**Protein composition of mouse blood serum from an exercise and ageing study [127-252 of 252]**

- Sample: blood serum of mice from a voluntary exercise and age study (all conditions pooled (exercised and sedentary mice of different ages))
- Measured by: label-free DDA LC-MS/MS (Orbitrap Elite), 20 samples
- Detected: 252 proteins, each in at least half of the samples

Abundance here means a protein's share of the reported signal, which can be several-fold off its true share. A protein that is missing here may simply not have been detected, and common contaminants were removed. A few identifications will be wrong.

127. Orm3 (Alpha-1-acid glycoprotein 3) [Q63805]; 79 ppm
128. Mbl1 (Mannose-binding protein A) [P39039]; 73 ppm
129. Adh1 (Alcohol dehydrogenase 1) [P00329]; 73 ppm
130. Fcn1 (Ficolin-1) [O70165]; 67 ppm
131. Mup2 (Major urinary protein 2) [P11589]; 66 ppm, found in 15 of 20
132. C1qa (Complement C1q subcomponent subunit A) [P98086]; 66 ppm
133. P01630 (Ig kappa chain V-II region 7S34.1); 65 ppm
134. Add3 (Gamma-adducin) [Q9QYB5]; 64 ppm
135. Pltp (Phospholipid transfer protein) [P55065]; 62 ppm
136. Saa4 (Serum amyloid A-4 protein) [P31532]; 59 ppm
137. Lcat (Phosphatidylcholine-sterol acyltransferase) [P16301]; 57 ppm
138. P01843 (Ig lambda-1 chain C region); 55 ppm
139. Actbl2 (Beta-actin-like protein 2) [Q8BFZ3]; 53 ppm
140. Klhl10 (Kelch-like protein 10) [Q9D5V2]; 50 ppm
141. Apoc4 (Apolipoprotein C-IV) [Q61268]; 50 ppm
142. P04945 (Ig kappa chain V-VI region NQ2-6.1); 47 ppm, found in 15 of 20
143. Hgfac (Hepatocyte growth factor activator serine protease) [Q9R098]; 44 ppm
144. C1qb (Complement C1q subcomponent subunit B) [P14106]; 40 ppm
145. Serpina3f (Serine protease inhibitor A3F) [Q80X76]; 39 ppm, found in 17 of 20
146. Ifnar2 (Interferon alpha/beta receptor 2) [O35664]; 38 ppm, found in 18 of 20
147. Proz (Vitamin K-dependent protein Z) [Q9CQW3]; 38 ppm, found in 19 of 20
148. Gnmt (Glycine N-methyltransferase) [Q9QXF8]; 37 ppm
149. Serpina7 (Thyroxine-binding globulin) [P61939]; 34 ppm, found in 19 of 20
150. Ttr (Transthyretin) [P07309]; 33 ppm
151. P04944 (Ig kappa chain V-VI region NQ5-78.2.6); 33 ppm, found in 13 of 20
152. Csf1r (Macrophage colony-stimulating factor 1 receptor) [P09581]; 32 ppm
153. Mup5 (Major urinary protein 5) [P11591]; 32 ppm, found in 11 of 20
154. Gp1ba (Platelet glycoprotein Ib alpha chain) [O35930]; 32 ppm, found in 19 of 20
155. Igfals (Insulin-like growth factor-binding protein complex acid labile subunit) [P70389]; 32 ppm
156. Mup1 (Major urinary protein 1) [P11588]; 31 ppm, found in 10 of 20
157. Pkm (Pyruvate kinase PKM) [P52480]; 30 ppm
158. C1s2 (Complement C1s-1 subcomponent) [Q8CFG8]; 27 ppm
159. F13b (Coagulation factor XIII B chain) [Q07968]; 26 ppm, found in 18 of 20
160. Actc1 (Actin, alpha cardiac muscle 1) [P68033]; 24 ppm
161. Prdx2 (Peroxiredoxin-2) [Q61171]; 24 ppm, found in 17 of 20
162. Slc4a1 (Band 3 anion transport protein) [P04919]; 24 ppm, found in 14 of 20
163. Masp2 (Mannan-binding lectin serine protease 2) [Q91WP0]; 24 ppm
164. Tmprss11a (Transmembrane protease serine 11A) [Q3UQ41]; 23 ppm
165. Abcc3 (ATP-binding cassette sub-family C member 3) [B2RX12]; 21 ppm, found in 18 of 20
166. Rassf8 (Ras association domain-containing protein 8) [Q8CJ96]; 21 ppm
167. Hpd (4-hydroxyphenylpyruvate dioxygenase) [P49429]; 21 ppm
168. Adgrb1 (Adhesion G protein-coupled receptor B1) [Q3UHD1]; 20 ppm, found in 19 of 20
169. F5 (Coagulation factor V) [O88783]; 20 ppm
170. Iglc3 (Ig lambda-3 chain C region) [P01845]; 19 ppm, found in 14 of 20
171. Efemp1 (EGF-containing fibulin-like extracellular matrix protein 1) [Q8BPB5]; 19 ppm
172. Masp1 (Mannan-binding lectin serine protease 1) [P98064]; 19 ppm, found in 18 of 20
173. P01801 (Ig heavy chain V-III region J606); 18 ppm, found in 15 of 20
174. Cyp21 (Steroid 21-hydroxylase) [P03940]; 18 ppm, found in 17 of 20
175. Ighv1-62-3 (Ig heavy chain V region 1-62-3) [P01754]; 17 ppm, found in 11 of 20
176. P01644 (Ig kappa chain V-V region HP R16.7); 16 ppm, found in 13 of 20
177. Selenop (Selenoprotein P) [P70274]; 16 ppm
178. Dnah17 (Dynein axonemal heavy chain 17) [Q69Z23]; 15 ppm, found in 16 of 20
179. Serpina3a (Serine protease inhibitor A3A) [Q6P4P1]; 15 ppm, found in 19 of 20
180. Fbln1 (Fibulin-1) [Q08879]; 15 ppm, found in 19 of 20
181. C1ra (Complement C1r-A subcomponent) [Q8CG16]; 15 ppm, found in 19 of 20
182. Cat (Catalase) [P24270]; 15 ppm
183. Serpinf1 (Pigment epithelium-derived factor) [P97298]; 15 ppm
184. Vcl (Vinculin) [Q64727]; 15 ppm, found in 18 of 20
185. Cpb2 (Carboxypeptidase B2) [Q9JHH6]; 14 ppm, found in 15 of 20
186. Gapdh (Glyceraldehyde-3-phosphate dehydrogenase) [P16858]; 13 ppm, found in 17 of 20
187. Thbs4 (Thrombospondin-4) [Q9Z1T2]; 13 ppm, found in 18 of 20
188. Myl6 (Myosin light polypeptide 6) [Q60605]; 12 ppm
189. Mki67 (Proliferation marker protein Ki-67) [E9PVX6]; 12 ppm, found in 12 of 20
190. Prdx1 (Peroxiredoxin-1) [P35700]; 12 ppm, found in 17 of 20
191. P04943 (Ig kappa chain V-VI region NQ6-8.3.1); 12 ppm, found in 12 of 20
192. P01804 (Ig heavy chain V-III region HPC76); 12 ppm, found in 12 of 20
193. Serpina3c (Serine protease inhibitor A3C) [P29621]; 12 ppm, found in 14 of 20
194. P01636 (Ig kappa chain V-V region MOPC 149); 11 ppm, found in 12 of 20
195. Ttn (Titin) [A2ASS6]; 11 ppm, found in 15 of 20
196. Ahcy (Adenosylhomocysteinase) [P50247]; 11 ppm, found in 15 of 20
197. Saa2 (Serum amyloid A-2 protein) [P05367]; 11 ppm, found in 16 of 20
198. P01646 (Ig kappa chain V-V region HP 123E6); 10 ppm, found in 11 of 20
199. Igkv5-48 (Immunoglobulin kappa variable 5-48) [P01642]; 9.9 ppm, found in 14 of 20
200. P01647 (Ig kappa chain V-V region HP 124E1); 9.8 ppm, found in 13 of 20
201. Pros1 (Vitamin K-dependent protein S) [Q08761]; 8.1 ppm, found in 18 of 20
202. Ca3 (Carbonic anhydrase 3) [P16015]; 7.9 ppm, found in 17 of 20
203. Idh1 (Isocitrate dehydrogenase [NADP] cytoplasmic) [O88844]; 7.8 ppm, found in 14 of 20
204. Vwf (von Willebrand factor) [Q8CIZ8]; 7.8 ppm, found in 15 of 20
205. Mup3 (Major urinary protein 3) [P04939]; 7.7 ppm, found in 17 of 20
206. Ppia (Peptidyl-prolyl cis-trans isomerase A) [P17742]; 7.2 ppm, found in 11 of 20
207. C2 (Complement C2) [P21180]; 7.2 ppm, found in 17 of 20
208. Iglc2 (Ig lambda-2 chain C region) [P01844]; 7.2 ppm, found in 18 of 20
209. Aldh1a1 (Aldehyde dehydrogenase 1A1) [P24549]; 7.2 ppm, found in 14 of 20
210. Fdps (Farnesyl pyrophosphate synthase) [Q920E5]; 7.1 ppm, found in 17 of 20
211. P01666 (Ig kappa chain V-III region PC 7183); 6.7 ppm, found in 14 of 20
212. P01668 (Ig kappa chain V-III region PC 7210); 6.7 ppm, found in 14 of 20
213. Ctsb (Cathepsin B) [P10605]; 6.5 ppm, found in 18 of 20
214. Qsox1 (Sulfhydryl oxidase 1) [Q8BND5]; 6.1 ppm, found in 16 of 20
215. Proc (Vitamin K-dependent protein C) [P33587]; 5.8 ppm, found in 17 of 20
216. Ces1 (Liver carboxylesterase 1) [Q8VCC2]; 5.7 ppm, found in 15 of 20
217. Prdx5 (Peroxiredoxin-5, mitochondrial) [P99029]; 5.5 ppm, found in 16 of 20
218. P01800 (Ig heavy chain V-III region T957); 5.1 ppm, found in 12 of 20
219. Gp5 (Platelet glycoprotein V) [O08742]; 4.8 ppm, found in 14 of 20
220. P01747 (Ig heavy chain V region 36-65); 4.5 ppm, found in 12 of 20
221. Blvrb (Flavin reductase (NADPH)) [Q923D2]; 4.4 ppm, found in 11 of 20
222. Hbb-y (Hemoglobin subunit epsilon-Y2) [P02104]; 4.3 ppm, found in 14 of 20
223. Adh5 (Alcohol dehydrogenase class-3) [P28474]; 4.3 ppm, found in 15 of 20
224. Pla2g7 (Platelet-activating factor acetylhydrolase) [Q60963]; 3.9 ppm, found in 12 of 20
225. Pfn1 (Profilin-1) [P62962]; 3.8 ppm, found in 14 of 20
226. Ldha (L-lactate dehydrogenase A chain) [P06151]; 3.8 ppm, found in 13 of 20
227. Spp2 (Secreted phosphoprotein 24) [Q8K1I3]; 3.7 ppm, found in 11 of 20
228. P01798 (Ig heavy chain V-III region E109); 3.5 ppm, found in 11 of 20
229. Saa1 (Serum amyloid A-1 protein) [P05366]; 3.5 ppm, found in 11 of 20
230. Akr1c6 (Estradiol 17 beta-dehydrogenase 5) [P70694]; 3.3 ppm, found in 12 of 20
231. Ecm1 (Extracellular matrix protein 1) [Q61508]; 3.1 ppm, found in 11 of 20
232. Cela2a (Chymotrypsin-like elastase family member 2A) [P05208]; 3.1 ppm, found in 10 of 20
233. Aldh1a7 (Aldehyde dehydrogenase, cytosolic 1) [O35945]; 3 ppm, found in 14 of 20
234. Hspa8 (Heat shock cognate 71 kDa protein) [P63017]; 2.7 ppm, found in 11 of 20
235. Prdx6 (Peroxiredoxin-6) [O08709]; 2.7 ppm, found in 12 of 20
236. P01787 (Ig heavy chain V regions TEPC 15/S107/HPCM1/HPCM2/HPCM3); 2.4 ppm, found in 12 of 20
237. P01792 (Ig heavy chain V region HPCG8); 2.4 ppm, found in 12 of 20
238. Ankrd11 (Ankyrin repeat domain-containing protein 11) [E9Q4F7]; 2.3 ppm, found in 17 of 20
239. Fga (Fibrinogen alpha chain) [E9PV24]; 2.2 ppm, found in 11 of 20
240. Pigr (Polymeric immunoglobulin receptor) [O70570]; 2.1 ppm, found in 11 of 20
241. F13a1 (Coagulation factor XIII A chain) [Q8BH61]; 2.1 ppm, found in 14 of 20
242. Mup4 (Major urinary protein 4) [P11590]; 1.9 ppm, found in 13 of 20
243. Clec3b (Tetranectin) [P43025]; 1.8 ppm, found in 13 of 20
244. Mat1a (S-adenosylmethionine synthase isoform type-1) [Q91X83]; 1.6 ppm, found in 14 of 20
245. Vcam1 (Vascular cell adhesion protein 1) [P29533]; 1.6 ppm, found in 11 of 20
246. P01750 (Ig heavy chain V region 102); 1.5 ppm, found in 11 of 20
247. Srgn (Serglycin) [P13609]; 1.4 ppm, found in 12 of 20
248. P01881 (Ig delta chain C region secreted form); 1.4 ppm, found in 10 of 20
249. P01882 (Ig delta chain C region membrane-bound form); 1.4 ppm, found in 10 of 20
250. Fbp1 (Fructose-1,6-bisphosphatase 1) [Q9QXD6]; 0.86 ppm, found in 10 of 20
251. Lbp (Lipopolysaccharide-binding protein) [Q61805]; 0.62 ppm, found in 10 of 20
252. Hsp90ab1 (Heat shock protein HSP 90-beta) [P11499]; 0.52 ppm, found in 10 of 20